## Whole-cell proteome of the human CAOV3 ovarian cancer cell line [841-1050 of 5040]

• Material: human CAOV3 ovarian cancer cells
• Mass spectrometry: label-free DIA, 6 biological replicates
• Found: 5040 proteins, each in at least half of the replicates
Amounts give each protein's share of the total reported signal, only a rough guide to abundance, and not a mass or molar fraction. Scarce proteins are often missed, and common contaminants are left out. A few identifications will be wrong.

gene name	protein name	amount (ppm)
NSUN2	RNA cytosine C(5)-methyltransferase NSUN2	210
RTCB	RNA-splicing ligase RtcB homolog	210
MYADM	Myeloid-associated differentiation marker	210
PYGB	Glycogen phosphorylase, brain form	210
DDX3X	ATP-dependent RNA helicase DDX3X	210
SF3B2	Splicing factor 3B subunit 2	210
NUDC	Nuclear migration protein nudC	210
AARS1	Alanine--tRNA ligase, cytoplasmic	210
TNKS1BP1	182 kDa tankyrase-1-binding protein	210
PSMB4	Proteasome subunit beta type-4	210
UBA6	Ubiquitin-like modifier-activating enzyme 6	210
RPS10	Small ribosomal subunit protein eS10	210
PSMC5	26S proteasome regulatory subunit 8	210
SNX2	Sorting nexin-2	210
ANXA7	Annexin A7	210
UROD	Uroporphyrinogen decarboxylase	210
SLC25A13	Electrogenic aspartate/glutamate antiporter SLC25A13, mitochondrial	210
DNAJA3	DnaJ homolog subfamily A member 3, mitochondrial	210
CAND1	Cullin-associated NEDD8-dissociated protein 1	210
ACOX1	Peroxisomal acyl-coenzyme A oxidase 1	200
GLUD1/GLUD2	Glutamate dehydrogenase 1, mitochondrial	200
LGALS3	Galectin-3	200
YARS1	Tyrosine--tRNA ligase, cytoplasmic	200
PSMB8	Proteasome subunit beta type-8	200
GNA13	Guanine nucleotide-binding protein subunit alpha-13	200
SERPINB6	Serpin B6	200
SNRPD1	Small nuclear ribonucleoprotein Sm D1	200
RALA	Ras-related protein Ral-A	200
ARL2	ADP-ribosylation factor-like protein 2	200
SBDS	Ribosome maturation protein SBDS	200
UQCRC1	Cytochrome b-c1 complex subunit 1, mitochondrial	200
BCKDHA	2-oxoisovalerate dehydrogenase subunit alpha, mitochondrial	200
MCM4	DNA replication licensing factor MCM4	200
EIF3J	Eukaryotic translation initiation factor 3 subunit J	200
CTSB	Cathepsin B	200
ACOT13	Acyl-coenzyme A thioesterase 13	200
NAPRT	Nicotinate phosphoribosyltransferase	200
MARS1	Methionine--tRNA ligase, cytoplasmic	200
SEC61B	Protein transport protein Sec61 subunit beta	200
PRPF6	Pre-mRNA-processing factor 6	200
PCMT1	Protein-L-isoaspartate(D-aspartate) O-methyltransferase	200
GCLM	Glutamate--cysteine ligase regulatory subunit	200
ECPAS	Proteasome adapter and scaffold protein ECM29	200
PLS3	Plastin-3	200
ELOB	Elongin-B	200
HEBP1	Heme-binding protein 1	200
MYH10	Myosin-10	200
LARP1	La-related protein 1	200
CD2AP	CD2-associated protein	200
RAB21	Ras-related protein Rab-21	200
ME1	NADP-dependent malic enzyme	200
CLIC4	Chloride intracellular channel protein 4	200
AHCYL1/AHCYL2	S-adenosylhomocysteine hydrolase-like protein 1	200
TBCD	Tubulin-specific chaperone D	200
TSN	Translin	200
XPO7	Exportin-7	200
GSTK1	Glutathione S-transferase kappa 1	200
MBOAT7	Membrane-bound acylglycerophosphatidylinositol O-acyltransferase MBOAT7	200
TNPO2/TNPO1	Transportin-2	190
PAFAH1B2	Platelet-activating factor acetylhydrolase IB subunit alpha2	190
CAPNS1	Calpain small subunit 1	190
NASP	Nuclear autoantigenic sperm protein	190
NSF	Vesicle-fusing ATPase	190
PSMD13	26S proteasome non-ATPase regulatory subunit 13	190
ATP5PB	ATP synthase peripheral stalk subunit b, mitochondrial	190
MAGOH/MAGOHB	Protein mago nashi homolog	190
THEM6	Protein THEM6	190
CDV3	Protein CDV3 homolog	190
IDH3A	Isocitrate dehydrogenase [NAD] subunit alpha, mitochondrial	190
CAPG	Macrophage-capping protein	190
ARL8A/ARL8B	ADP-ribosylation factor-like protein 8A	190
GFM1	Elongation factor G, mitochondrial	190
CYFIP1	Cytoplasmic FMR1-interacting protein 1	190
SRRM2	Serine/arginine repetitive matrix protein 2	190
IMMT	MICOS complex subunit MIC60	190
CKAP4	Cytoskeleton-associated protein 4	190
AMPD2	AMP deaminase 2	190
AIMP2	Aminoacyl tRNA synthase complex-interacting multifunctional protein 2	190
SF3B3	Splicing factor 3B subunit 3	190
PYGL	Glycogen phosphorylase, liver form	190
UGDH	UDP-glucose 6-dehydrogenase	190
EHD4	EH domain-containing protein 4	190
C11orf54	Ester hydrolase C11orf54	190
CDC42BPB	Serine/threonine-protein kinase MRCK beta	190
ARL3	ADP-ribosylation factor-like protein 3	190
EIF5B	Eukaryotic translation initiation factor 5B	190
NELFE	Negative elongation factor E	190
ASAH1	Acid ceramidase	190
DDX46	Probable ATP-dependent RNA helicase DDX46	190
SEC62	Translocation protein SEC62	190
INF2	Inverted formin-2	190
PNP	Purine nucleoside phosphorylase	190
NDUFV2	NADH dehydrogenase [ubiquinone] flavoprotein 2, mitochondrial	190
COTL1	Coactosin-like protein	190
VAPB	Vesicle-associated membrane protein-associated protein B/C	190
TUBB6	Tubulin beta-6 chain	190
NUDT21	Cleavage and polyadenylation specificity factor subunit 5	190
PPP1R12A	Protein phosphatase 1 regulatory subunit 12A	190
EIF3F	Eukaryotic translation initiation factor 3 subunit F	190
AKR1A1	Aldo-keto reductase family 1 member A1	190
SNRNP200	U5 small nuclear ribonucleoprotein 200 kDa helicase	190
AP2B1/AP1B1	AP-2 complex subunit beta	180
DHX15	ATP-dependent RNA helicase DHX15	180
EIF3B	Eukaryotic translation initiation factor 3 subunit B	180
TCEA1	Transcription elongation factor A protein 1	180
EML4	Echinoderm microtubule-associated protein-like 4	180
SNRPA1	U2 small nuclear ribonucleoprotein A'	180
SLC2A3	Solute carrier family 2, facilitated glucose transporter member 3	180
EIF4G2	Eukaryotic translation initiation factor 4 gamma 2	180
ENO2	Gamma-enolase	180
GNB2	Guanine nucleotide-binding protein G(I)/G(S)/G(T) subunit beta-2	180
RHEB	GTP-binding protein Rheb	180
RNF213	E3 ubiquitin-protein ligase RNF213	180
MYG1	MYG1 exonuclease	180
RDH11	Retinol dehydrogenase 11	180
MCAM	Cell surface glycoprotein MUC18	180
GAR1	H/ACA ribonucleoprotein complex subunit 1	180
SEC61A1	Protein transport protein Sec61 subunit alpha isoform 1	180
GNAS	Guanine nucleotide-binding protein G(s) subunit alpha isoforms short	180
PIN1	Peptidyl-prolyl cis-trans isomerase NIMA-interacting 1	180
PRPF19	Pre-mRNA-processing factor 19	180
SMC5	Structural maintenance of chromosomes protein 5	180
SNX5	Sorting nexin-5	180
DDX6	Probable ATP-dependent RNA helicase DDX6	180
DTYMK	Thymidylate kinase	180
TMEM106B	Transmembrane protein 106B	180
OGDH	2-oxoglutarate dehydrogenase complex component E1	180
PDCL3	Phosducin-like protein 3	180
ISOC1	Isochorismatase domain-containing protein 1	180
SEC23B	Protein transport protein Sec23B	180
UCHL5	Ubiquitin carboxyl-terminal hydrolase isozyme L5	180
PGP	Glycerol-3-phosphate phosphatase	180
BAG6	Large proline-rich protein BAG6	180
EIF3H	Eukaryotic translation initiation factor 3 subunit H	180
VAMP8	Vesicle-associated membrane protein 8	180
NRDC	Nardilysin	180
CAPZA1	F-actin-capping protein subunit alpha-1	180
UBXN1	UBX domain-containing protein 1	180
SF1	Splicing factor 1	180
GPX4	Phospholipid hydroperoxide glutathione peroxidase GPX4	180
ATP1B3	Sodium/potassium-transporting ATPase subunit beta-3	180
FKBP9	Peptidyl-prolyl cis-trans isomerase FKBP9	180
GLOD4	Glyoxalase domain-containing protein 4	170
RBMX	RNA-binding motif protein, X chromosome	170
MTPN	Myotrophin	170
PPP2R5D	Serine/threonine-protein phosphatase 2A 56 kDa regulatory subunit delta isoform	170
PFKP	ATP-dependent 6-phosphofructokinase, platelet type	170
PLOD3	Multifunctional procollagen lysine hydroxylase and glycosyltransferase LH3	170
CPNE3	Copine-3	170
CDKN2A	Cyclin-dependent kinase inhibitor 2A	170
SNRPB2	U2 small nuclear ribonucleoprotein B''	170
DSP	Desmoplakin	170
ACTR1B/ACTR1A	Beta-centractin	170
TAPBP	Tapasin	170
CYC1	Cytochrome c1, heme protein, mitochondrial	170
NT5E	5'-nucleotidase	170
GSN	Gelsolin	170
GNB1	Guanine nucleotide-binding protein G(I)/G(S)/G(T) subunit beta-1	170
CHERP	Calcium homeostasis endoplasmic reticulum protein	170
RBM39	RNA-binding protein 39	170
PPIF	Peptidyl-prolyl cis-trans isomerase F, mitochondrial	170
DNM1L	Dynamin-1-like protein	170
PPL	Periplakin	170
SNRPE	Small nuclear ribonucleoprotein E	170
CLTB	Clathrin light chain B	170
GTPBP4	GTP-binding protein 4	170
MYCBP	c-Myc-binding protein	170
TMOD3	Tropomodulin-3	170
SAMM50	Sorting and assembly machinery component 50 homolog	170
SNRPB	Small nuclear ribonucleoprotein-associated proteins B and B'	170
ERP44	Endoplasmic reticulum resident protein 44	170
CHORDC1	Cysteine and histidine-rich domain-containing protein 1	170
PSMD3	26S proteasome non-ATPase regulatory subunit 3	170
RBM12	RNA-binding protein 12	170
EIF2S2	Eukaryotic translation initiation factor 2 subunit 2	170
F11R	Junctional adhesion molecule A	170
NCSTN	Nicastrin	170
SLC1A5	Neutral amino acid transporter B(0)	170
PSMF1	Proteasome inhibitor PI31 subunit	170
CASP6	Caspase-6	170
HINT1	Adenosine 5'-monophosphoramidase HINT1	170
EIF3E	Eukaryotic translation initiation factor 3 subunit E	170
AHSA1	Activator of 90 kDa heat shock protein ATPase homolog 1	170
CNOT1	CCR4-NOT transcription complex subunit 1	170
SNRNP40	U5 small nuclear ribonucleoprotein 40 kDa protein	170
ATL3	Atlastin-3	170
ATAD1	Outer mitochondrial transmembrane helix translocase	170
WBP2	WW domain-binding protein 2	170
HAT1	Histone acetyltransferase type B catalytic subunit	170
ATP5MF	ATP synthase F(0) complex subunit f, mitochondrial	170
CPVL	Probable serine carboxypeptidase CPVL	170
SCARB2	Lysosome membrane protein 2	170
VAV2	Guanine nucleotide exchange factor VAV2	170
DAD1	Dolichyl-diphosphooligosaccharide--protein glycosyltransferase subunit DAD1	170
PRKACA/PRKACB	cAMP-dependent protein kinase catalytic subunit alpha	170
TWF1	Twinfilin-1	170
PSMD4	26S proteasome non-ATPase regulatory subunit 4	170
FLNC	Filamin-C	170
LPCAT3	Lysophospholipid acyltransferase 5	170
RPL35A	Large ribosomal subunit protein eL33	170
EPCAM	Epithelial cell adhesion molecule	170
PSMD6	26S proteasome non-ATPase regulatory subunit 6	170
PCNP	PEST proteolytic signal-containing nuclear protein	170
EHD1	EH domain-containing protein 1	170
TOMM40	Mitochondrial import receptor subunit TOM40 homolog	170
NPLOC4	Nuclear protein localization protein 4 homolog	170
DRG1	Developmentally-regulated GTP-binding protein 1	170
UBE2Z	Ubiquitin-conjugating enzyme E2 Z	170
S100A2	Protein S100-A2	170
COPG1	Coatomer subunit gamma-1	160